Title: Proteome changes in human DLD-1 colorectal cancer cells after 20 µM berberine

DLD-1 colorectal adenocarcinoma cells were treated with 20 µM berberine or with DMSO vehicle for 48 hours. Berberine is a plant isoquinoline alkaloid that accumulates in mitochondria and has reported anti-proliferative effects in colorectal cancer cells. Whole-cell lysates were compared by label-free LC-MS/MS.

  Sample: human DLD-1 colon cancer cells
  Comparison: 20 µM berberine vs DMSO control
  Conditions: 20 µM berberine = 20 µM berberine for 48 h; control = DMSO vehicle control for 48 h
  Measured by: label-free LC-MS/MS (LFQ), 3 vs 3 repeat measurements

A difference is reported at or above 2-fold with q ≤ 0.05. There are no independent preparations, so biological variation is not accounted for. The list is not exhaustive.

Of 3635 proteins compared, 8 were higher and 30 lower in “20 µM berberine” than in “control”.

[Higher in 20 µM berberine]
  Echinoderm microtubule-associated protein-like 2 (EML2) [O95834] — 2.7x, 3/3 agree, q=0.001
  G2/mitotic-specific cyclin-B1 (CCNB1) [P14635] — 2.7x, 3/3 agree, q=0.0009
  PTB domain-containing engulfment adapter protein 1 (GULP1) [Q9UBP9] — 2.6x, 3/3 agree, q=0.003
  Cullin-2 (CUL2) [Q13617] — 2.5x, 3/3 agree, q=0.005
  ADP-ribosylation factor-like protein 6-interacting protein 1 (ARL6IP1) [Q15041] — 2.5x, 3/3 agree, q=7e-05
  Regulator of microtubule dynamics protein 3 (RMDN3) [Q96TC7] — 2.3x, 3/3 agree, q=0.0002
  DNA-directed RNA polymerase, mitochondrial (POLRMT) [O00411] — 2.2x, 3/3 agree, q=0.03
  Transmembrane protein 41A (TMEM41A) [Q96HV5] — 2x, 2/2 agree, q=0.009

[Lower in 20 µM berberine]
  Large ribosomal subunit protein bL28m (MRPL28) [Q13084] — 4.6x, 3/3 agree, q=0.0002
  Large ribosomal subunit protein mL41 (MRPL41) [Q8IXM3] — 3.7x, 2/2 agree, q=6e-05
  Large ribosomal subunit protein uL24m (MRPL24) [Q96A35] — 3.1x, 3/3 agree, q=6e-05
  Large ribosomal subunit protein uL4m (MRPL4) [Q9BYD3] — 3x, 3/3 agree, q=0.0001
  Large ribosomal subunit protein uL11m (MRPL11) [Q9Y3B7] — 2.9x, 3/3 agree, q=0.0001
  Small ribosomal subunit protein mS40 (MRPS18B) [Q9Y676] — 2.8x, 3/3 agree, q=0.0001
  Large ribosomal subunit protein bL17m (MRPL17) [Q9NRX2] — 2.7x, 3/3 agree, q=0.0002
  Large ribosomal subunit protein mL62 (MRPL58) [Q14197] — 2.6x, 3/3 agree, q=0.004
  Large ribosomal subunit protein uL15m (MRPL15) [Q9P015] — 2.6x, 3/3 agree, q=9e-05
  Large ribosomal subunit protein uL14m (MRPL14) [Q6P1L8] — 2.6x, 3/3 agree, q=7e-05
  Large ribosomal subunit protein uL29m (MRPL47) [Q9HD33] — 2.5x, 3/3 agree, q=6e-05
  Large ribosomal subunit protein mL66 (MRPS18A) [Q9NVS2] — 2.5x, 3/3 agree, q=7e-05
  Small ribosomal subunit protein uS10m (MRPS10) [P82664] — 2.4x, 3/3 agree, q=0.0001
  Large ribosomal subunit protein mL45 (MRPL45) [Q9BRJ2] — 2.3x, 3/3 agree, q=0.0004
  Protein ITPRID2 (ITPRID2) [P28290] — 2.3x, 3/3 agree, q=0.002
  Large ribosomal subunit protein mL54 (MRPL54) [Q6P161] — 2.3x, 2/2 agree, q=0.001
  45 kDa calcium-binding protein (SDF4) [Q9BRK5] — 2.3x, 3/3 agree, q=7e-05
  NADH dehydrogenase [ubiquinone] 1 alpha subcomplex subunit 2 (NDUFA2) [O43678] — 2.2x, 2/2 agree, q=0.0008
  GRIP and coiled-coil domain-containing protein 2 (GCC2) [Q8IWJ2] — 2.2x, 3/3 agree, q=0.0009
  Small ribosomal subunit protein uS5m (MRPS5) [P82675] — 2.2x, 3/3 agree, q=0.001
  Tripartite motif-containing protein 26 (TRIM26) [Q12899] — 2.2x, 2/2 agree, q=0.02
  Large ribosomal subunit protein bL19m (MRPL19) [P49406] — 2.2x, 3/3 agree, q=0.0002
  Dihydrofolate reductase (DHFR) [P00374] — 2.2x, 3/3 agree, q=7e-05
  Large ribosomal subunit protein uL3m (MRPL3) [P09001] — 2.2x, 3/3 agree, q=0.003
  Large ribosomal subunit protein mL48 (MRPL48) [Q96GC5] — 2.1x, 3/3 agree, q=0.0003
  Large ribosomal subunit protein mL49 (MRPL49) [Q13405] — 2.1x, 2/2 agree, q=0.0002
  Cytochrome c oxidase subunit 5B, mitochondrial (COX5B) [P10606] — 2.1x, 3/3 agree, q=6e-05
  Large ribosomal subunit protein bL21m (MRPL21) [Q7Z2W9] — 2x, 3/3 agree, q=0.0006
  FLYWCH family member 2 (FLYWCH2) [Q96CP2] — 2x, 2/2 agree, q=0.0008
  Small ribosomal subunit protein mS31 (MRPS31) [Q92665] — 2x, 3/3 agree, q=7e-05

Decreases are dominated by subunits of both mitochondrial ribosome subunits, such as MRPL28, MRPL41 and MRPL24, together with the respiratory-chain proteins NDUFA2 and COX5B. This points to reduced mitochondrial translation capacity. Each condition was a single culture measured repeatedly, so differences between cultures are not captured.